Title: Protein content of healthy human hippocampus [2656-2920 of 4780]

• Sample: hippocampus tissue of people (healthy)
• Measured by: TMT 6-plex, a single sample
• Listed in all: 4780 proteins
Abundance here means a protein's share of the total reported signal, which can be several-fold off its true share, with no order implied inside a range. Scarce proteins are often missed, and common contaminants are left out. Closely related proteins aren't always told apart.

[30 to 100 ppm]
• ABHD16A Phosphatidylserine lipase ABHD16A [O95870]
• ABL2 Tyrosine-protein kinase ABL2 [P42684]
• ACSF2 Medium-chain acyl-CoA ligase ACSF2, mitochondrial [Q96CM8]
• ACSS2 Acetyl-coenzyme A synthetase, cytoplasmic [Q9NR19]
• ACY1 Aminoacylase-1 [Q03154]
• ADAM23 Disintegrin and metalloproteinase domain-containing protein 23 [O75077]
• ADISSP Adipose-secreted signaling protein [Q9GZN8]
• ADSL Adenylosuccinate lyase [P30566]
• AGPS Alkyldihydroxyacetonephosphate synthase, peroxisomal [O00116]
• ALDOB Fructose-bisphosphate aldolase B [P05062]
• ANK1 Ankyrin-1 [P16157]
• APBA1 Amyloid-beta A4 precursor protein-binding family A member 1 [Q02410]
• APBA2 Amyloid-beta A4 precursor protein-binding family A member 2 [Q99767]
• API5 Apoptosis inhibitor 5 [Q9BZZ5]
• APIP Methylthioribulose-1-phosphate dehydratase [Q96GX9]
• ARFGEF1 Brefeldin A-inhibited guanine nucleotide-exchange protein 1 [Q9Y6D6]
• ARHGDIB Rho GDP-dissociation inhibitor 2 [P52566]
• ARHGEF9 Rho guanine nucleotide exchange factor 9 [O43307]
• ARMC6 Armadillo repeat-containing protein 6 [Q6NXE6]
• ARMC8 Armadillo repeat-containing protein 8 [Q8IUR7]
• ARMT1 Damage-control phosphatase ARMT1 [Q9H993]
• ARPIN Arpin [Q7Z6K5]
• ARPP19 cAMP-regulated phosphoprotein 19 [P56211]
• ATAD3B ATPase family AAA domain-containing protein 3B [Q5T9A4]
• ATP13A1 Endoplasmic reticulum transmembrane helix translocase [Q9HD20]
• ATP6AP2 Renin receptor [O75787]
• ATXN2 Ataxin-2 [Q99700]
• BEGAIN Brain-enriched guanylate kinase-associated protein [Q9BUH8]
• BORCS7 BLOC-1-related complex subunit 7 [Q96B45]
• BSDC1 BSD domain-containing protein 1 [Q9NW68]
• CADPS2 Calcium-dependent secretion activator 2 [Q86UW7]
• CAMSAP1 Calmodulin-regulated spectrin-associated protein 1 [Q5T5Y3]
• CASKIN2 Caskin-2 [Q8WXE0]
• CBL E3 ubiquitin-protein ligase CBL [P22681]
• CBSL Cystathionine beta-synthase-like protein [P0DN79]
• CCS Copper chaperone for superoxide dismutase [O14618]
• CDH11 Cadherin-11 [P55287]
• CELSR2 Cadherin EGF LAG seven-pass G-type receptor 2 [Q9HCU4]
• CERS1 Ceramide synthase 1 [P27544]
• CFB Complement factor B [P00751]
• CFH Complement factor H [P08603]
• CMPK2 UMP-CMP kinase 2, mitochondrial [Q5EBM0]
• CNBP CCHC-type zinc finger nucleic acid binding protein [P62633]
• CNR1 Cannabinoid receptor 1 [P21554]
• COL14A1 Collagen alpha-1(XIV) chain [Q05707]
• COMMD9 COMM domain-containing protein 9 [Q9P000]
• COPE Coatomer subunit epsilon [O14579]
• COQ8A Atypical kinase COQ8A, mitochondrial [Q8NI60]
• COX19 Cytochrome c oxidase assembly protein COX19 [Q49B96]
• CPEB2 Cytoplasmic polyadenylation element-binding protein 2 [Q7Z5Q1]
• CPNE8 Copine-8 [Q86YQ8]
• CSRP2 Cysteine and glycine-rich protein 2 [Q16527]
• CTBP2 C-terminal-binding protein 2 [P56545]
• CTSH Pro-cathepsin H [P09668]
• CTSZ Cathepsin Z [Q9UBR2]
• CYP46A1 Cholesterol 24-hydroxylase [Q9Y6A2]
• DAB2IP Disabled homolog 2-interacting protein [Q5VWQ8]
• DAP3 Small ribosomal subunit protein mS29 [P51398]
• DAZAP1 DAZ-associated protein 1 [Q96EP5]
• DCAF7 DDB1- and CUL4-associated factor 7 [P61962]
• DDHD2 Triacylglycerol hydrolase DDHD2 [O94830]
• DGKZ Diacylglycerol kinase zeta [Q13574]
• DIABLO Diablo IAP-binding mitochondrial protein [Q9NR28]
• DIAPH1 Protein diaphanous homolog 1 [O60610]
• DMD Dystrophin [P11532]
• DNAJC8 DnaJ homolog subfamily C member 8 [O75937]
• DNPH1 5-hydroxymethyl-dUMP N-hydrolase [O43598]
• DOCK5 Dedicator of cytokinesis protein 5 [Q9H7D0]
• DPP7 Dipeptidyl peptidase 2 [Q9UHL4]
• DRG1 Developmentally-regulated GTP-binding protein 1 [Q9Y295]
• DYRK1A Dual specificity tyrosine-phosphorylation-regulated kinase 1A [Q13627]
• EIF3G Eukaryotic translation initiation factor 3 subunit G [O75821]
• EIF4A3 Eukaryotic initiation factor 4A-III [P38919]
• EIF6 Eukaryotic translation initiation factor 6 [P56537]
• ELP1 Elongator complex protein 1 [O95163]
• EML1 Echinoderm microtubule-associated protein-like 1 [O00423]
• EML2 Echinoderm microtubule-associated protein-like 2 [O95834]
• EPHB2 Ephrin type-B receptor 2 [P29323]
• F2 Prothrombin [P00734]
• FABP1 Fatty acid-binding protein, liver [P07148]
• FAF2 FAS-associated factor 2 [Q96CS3]
• FAM107A Actin-associated protein FAM107A [O95990]
• FAM107B Protein FAM107B [Q9H098]
• FAM120C Constitutive coactivator of PPAR-gamma-like protein 2 [Q9NX05]
• FAM136A Protein FAM136A [Q96C01]
• FAM241B Protein FAM241B [Q96D05]
• FKBP5 Peptidyl-prolyl cis-trans isomerase FKBP5 [Q13451]
• FMN2 Formin-2 [Q9NZ56]
• FNTA Protein farnesyltransferase/geranylgeranyltransferase type-1 subunit alpha [P49354]
• G3BP1 Ras GTPase-activating protein-binding protein 1 [Q13283]
• GAA Lysosomal alpha-glucosidase [P10253]
• GABRB2 Gamma-aminobutyric acid receptor subunit beta-2 [P47870]
• GATD1 Glutamine amidotransferase-like class 1 domain-containing protein 1 [Q8NB37]
• GDPD1 Lysophospholipase D GDPD1 [Q8N9F7]
• GFRA2 GDNF family receptor alpha-2 [O00451]
• GIT2 ARF GTPase-activating protein GIT2 [Q14161]
• GRSF1 G-rich sequence factor 1 [Q12849]
• GTPBP1 GTP-binding protein 1 [O00178]
• HABP4 Intracellular hyaluronan-binding protein 4 [Q5JVS0]
• HACD3 Very-long-chain (3R)-3-hydroxyacyl-CoA dehydratase 3 [Q9P035]
• HNRNPF Heterogeneous nuclear ribonucleoprotein F [P52597]
• HNRNPUL1 Heterogeneous nuclear ribonucleoprotein U-like protein 1 [Q9BUJ2]
• HOMER2 Homer protein homolog 2 [Q9NSB8]
• HSPA13 Heat shock 70 kDa protein 13 [P48723]
• HSPBP1 Hsp70-binding protein 1 [Q9NZL4]
• IFT27 Intraflagellar transport protein 27 homolog [Q9BW83]
• IPO9 Importin-9 [Q96P70]
• ISYNA1 Inositol-3-phosphate synthase 1 [Q9NPH2]
• ITGB4 Integrin beta-4 [P16144]
• ITPK1 Inositol-tetrakisphosphate 1-kinase [Q13572]
• KHDRBS3 KH domain-containing, RNA-binding, signal transduction-associated protein 3 [O75525]
• KIFBP KIF-binding protein [Q96EK5]
• KPNA3 Importin subunit alpha-4 [O00505]
• LAMP2 Lysosome-associated membrane glycoprotein 2 [P13473]
• LAMTOR1 Ragulator complex protein LAMTOR1 [Q6IAA8]
• LAMTOR2 Ragulator complex protein LAMTOR2 [Q9Y2Q5]
• LRRC4B Leucine-rich repeat-containing protein 4B [Q9NT99]
• LRRFIP1 Leucine-rich repeat flightless-interacting protein 1 [Q32MZ4]
• LSM12 Protein LSM12 [Q3MHD2]
• LYRM4 LYR motif-containing protein 4 [Q9HD34]
• MBOAT7 Membrane-bound acylglycerophosphatidylinositol O-acyltransferase MBOAT7 [Q96N66]
• MCAM Cell surface glycoprotein MUC18 [P43121]
• METAP1 Methionine aminopeptidase 1 [P53582]
• MFSD4A Major facilitator superfamily domain-containing protein 4A [Q8N468]
• MICALL1 MICAL-like protein 1 [Q8N3F8]
• MICOS13 MICOS complex subunit MIC13 [Q5XKP0]
• MRI1 Methylthioribose-1-phosphate isomerase [Q9BV20]
• MROH1 Maestro heat-like repeat-containing protein family member 1 [Q8NDA8]
• MRPL12 Large ribosomal subunit protein bL12m [P52815]
• MRPL19 Large ribosomal subunit protein bL19m [P49406]
• MRPS16 Small ribosomal subunit protein bS16m [Q9Y3D3]
• MTHFD1L Monofunctional C1-tetrahydrofolate synthase, mitochondrial [Q6UB35]
• MTX1 Metaxin-1 [Q13505]
• MVD Diphosphomevalonate decarboxylase [P53602]
• MX1 Interferon-induced GTP-binding protein Mx1 [P20591]
• MYG1 MYG1 exonuclease [Q9HB07]
• NAA50 N-alpha-acetyltransferase 50 [Q9GZZ1]
• NAP1L5 Nucleosome assembly protein 1-like 5 [Q96NT1]
• NCK1 SH2/SH3 adapter protein NCK1 [P16333]
• NDUFAF3 NADH dehydrogenase [ubiquinone] 1 alpha subcomplex assembly factor 3 [Q9BU61]
• NDUFB1 NADH dehydrogenase [ubiquinone] 1 beta subcomplex subunit 1 [O75438]
• NPEPL1 Probable aminopeptidase NPEPL1 [Q8NDH3]
• NPTX2 Neuronal pentraxin-2 [P47972]
• NPY Pro-neuropeptide Y [P01303]
• NRP2 Neuropilin-2 [O60462]
• NT5C2 Cytosolic purine 5'-nucleotidase [P49902]
• NUCB2 Nucleobindin-2 [P80303]
• NUDCD2 NudC domain-containing protein 2 [Q8WVJ2]
• NUDT9 ADP-ribose pyrophosphatase, mitochondrial [Q9BW91]
• NUMB Protein numb homolog [P49757]
• OGN Mimecan [P20774]
• OPLAH 5-oxoprolinase [O14841]
• OSBPL8 Oxysterol-binding protein-related protein 8 [Q9BZF1]
• OSTF1 Osteoclast-stimulating factor 1 [Q92882]
• P2RX7 P2X purinoceptor 7 [Q99572]
• PARVA Alpha-parvin [Q9NVD7]
• PHAF1 Phagosome assembly factor 1 [Q9BSU1]
• PITPNM2 Membrane-associated phosphatidylinositol transfer protein 2 [Q9BZ72]
• PKIA cAMP-dependent protein kinase inhibitor alpha [P61925]
• PLA2G6 85/88 kDa calcium-independent phospholipase A2 [O60733]
• PLAAT3 Phospholipase A and acyltransferase 3 [P53816]
• PLCL2 Inactive phospholipase C-like protein 2 [Q9UPR0]
• PLEKHA1 Pleckstrin homology domain-containing family A member 1 [Q9HB21]
• PLXNB2 Plexin-B2 [O15031]
• PODXL Podocalyxin [O00592]
• PPM1B Protein phosphatase 1B [O75688]
• PPM1K Protein phosphatase Mn(2+)-dependent 1K [Q8N3J5]
• PPOX Protoporphyrinogen oxidase [P50336]
• PPP1CC Serine/threonine-protein phosphatase PP1-gamma catalytic subunit [P36873]
• PPP1R1A Protein phosphatase 1 regulatory subunit 1A [Q13522]
• PPP2CA Serine/threonine-protein phosphatase 2A catalytic subunit alpha isoform [P67775]
• PRAF2 PRA1 family protein 2 [O60831]
• PRPH Peripherin [P41219]
• PRUNE2 Protein prune homolog 2 [Q8WUY3]
• PTGR3 Prostaglandin reductase 3 [Q8N4Q0]
• PTPN9 Tyrosine-protein phosphatase non-receptor type 9 [P43378]
• PTPRF Receptor-type tyrosine-protein phosphatase F [P10586]
• QARS1 Glutamine--tRNA ligase [P47897]
• RAB4A Ras-related protein Rab-4A [P20338]
• RABL3 Rab-like protein 3 [Q5HYI8]
• RALY RNA-binding protein Raly [Q9UKM9]
• RASGRF2 Ras-specific guanine nucleotide-releasing factor 2 [O14827]
• REEP2 Receptor expression-enhancing protein 2 [Q9BRK0]
• RMND1 Required for meiotic nuclear division protein 1 homolog [Q9NWS8]
• RNF141 RING finger protein 141 [Q8WVD5]
• RPA3 Replication protein A 14 kDa subunit [P35244]
• RPL14 Large ribosomal subunit protein eL14 [P50914]
• RPL18A Large ribosomal subunit protein eL20 [Q02543]
• RPL21 Large ribosomal subunit protein eL21 [P46778]
• RPL24 Large ribosomal subunit protein eL24 [P83731]
• RPL27A Large ribosomal subunit protein uL15 [P46776]
• RPN2 Dolichyl-diphosphooligosaccharide--protein glycosyltransferase subunit 2 [P04844]
• RPS26 Small ribosomal subunit protein eS26 [P62854]
• RPS28 Small ribosomal subunit protein eS28 [P62857]
• RTCA RNA 3'-terminal phosphate cyclase [O00442]
• RTN4RL2 Reticulon-4 receptor-like 2 [Q86UN3]
• RUSF1 RUS family member 1 [Q96GQ5]
• S100A16 Protein S100-A16 [Q96FQ6]
• SAMHD1 Deoxynucleoside triphosphate triphosphohydrolase SAMHD1 [Q9Y3Z3]
• SARNP SAP domain-containing ribonucleoprotein [P82979]
• SBF2 Myotubularin-related protein 13 [Q86WG5]
• SCYL2 SCY1-like protein 2 [Q6P3W7]
• SERPINH1 Serpin H1 [P50454]
• SF3A1 Splicing factor 3A subunit 1 [Q15459]
• SF3A3 Splicing factor 3A subunit 3 [Q12874]
• SHISA7 Protein shisa-7 [A6NL88]
• SIAE Sialate O-acetylesterase [Q9HAT2]
• SLC14A1 Urea transporter 1 [Q13336]
• SLC25A24 Mitochondrial adenyl nucleotide antiporter SLC25A24 [Q6NUK1]
• SLC25A46 Mitochondrial outer membrane protein SLC25A46 [Q96AG3]
• SMCR8 Guanine nucleotide exchange protein SMCR8 [Q8TEV9]
• SNRNP70 U1 small nuclear ribonucleoprotein 70 kDa [P08621]
• SNRPE Small nuclear ribonucleoprotein E [P62304]
• SNX32 Sorting nexin-32 [Q86XE0]
• SNX9 Sorting nexin-9 [Q9Y5X1]
• SORBS3 Vinexin [O60504]
• SPAST Spastin [Q9UBP0]
• SPOCK2 Testican-2 [Q92563]
• SPON1 Spondin-1 [Q9HCB6]
• SRPRB Signal recognition particle receptor subunit beta [Q9Y5M8]
• SRRT Serrate RNA effector molecule homolog [Q9BXP5]
• STARD10 START domain-containing protein 10 [Q9Y365]
• STAT3 Signal transducer and activator of transcription 3 [P40763]
• STIM1 Stromal interaction molecule 1 [Q13586]
• STMN2 Stathmin-2 [Q93045]
• STUM Protein stum homolog [Q69YW2]
• SUGP2 SURP and G-patch domain-containing protein 2 [Q8IX01]
• SUMF2 Inactive C-alpha-formylglycine-generating enzyme 2 [Q8NBJ7]
• SUOX Sulfite oxidase, mitochondrial [P51687]
• TAC1 Protachykinin-1 [P20366]
• TACO1 Translational activator of cytochrome c oxidase 1 [Q9BSH4]
• TARS3 Threonine--tRNA ligase 2, cytoplasmic [A2RTX5]
• TBCK TBC domain-containing protein kinase-like protein [Q8TEA7]
• TCERG1 Transcription elongation regulator 1 [O14776]
• TECR Very-long-chain enoyl-CoA reductase [Q9NZ01]
• TFRC Transferrin receptor protein 1 [P02786]
• TGFBI Transforming growth factor-beta-induced protein ig-h3 [Q15582]
• THOC3 THO complex subunit 3 [Q96J01]
• THRAP3 Thyroid hormone receptor-associated protein 3 [Q9Y2W1]
• THYN1 Thymocyte nuclear protein 1 [Q9P016]
• TIAL1 Nucleolysin TIAR [Q01085]
• TMEM120A Transmembrane protein 120A [Q9BXJ8]
• TMLHE Trimethyllysine dioxygenase, mitochondrial [Q9NVH6]
• TMX4 Thioredoxin-related transmembrane protein 4 [Q9H1E5]
• TOMM22 Mitochondrial import receptor subunit TOM22 homolog [Q9NS69]
• TRAPPC10 Trafficking protein particle complex subunit 10 [P48553]
• TRAPPC12 Trafficking protein particle complex subunit 12 [Q8WVT3]
• TRIM9 E3 ubiquitin-protein ligase TRIM9 [Q9C026]
• TSC22D3 TSC22 domain family protein 3 [Q99576]
• TTYH3 Protein tweety homolog 3 [Q9C0H2]
• UBA5 Ubiquitin-like modifier-activating enzyme 5 [Q9GZZ9]
• UBE3A Ubiquitin-protein ligase E3A [Q05086]
• UBE4A Ubiquitin conjugation factor E4 A [Q14139]
• UQCR10 Cytochrome b-c1 complex subunit 9 [Q9UDW1]
• VPS13D Intermembrane lipid transfer protein VPS13D [Q5THJ4]
• VPS16 Vacuolar protein sorting-associated protein 16 homolog [Q9H269]
• VPS28 Vacuolar protein sorting-associated protein 28 homolog [Q9UK41]
• VPS35L VPS35 endosomal protein-sorting factor-like [Q7Z3J2]
• VPS4B Vacuolar protein sorting-associated protein 4B [O75351]
• VPS53 Vacuolar protein sorting-associated protein 53 homolog [Q5VIR6]
• WASHC2C WASH complex subunit 2C [Q9Y4E1]
• WDR26 WD repeat-containing protein 26 [Q9H7D7]
• WFS1 Wolframin [O76024]
• YJEFN3 YjeF N-terminal domain-containing protein 3 [A6XGL0]
• ZC3H15 Zinc finger CCCH domain-containing protein 15 [Q8WU90]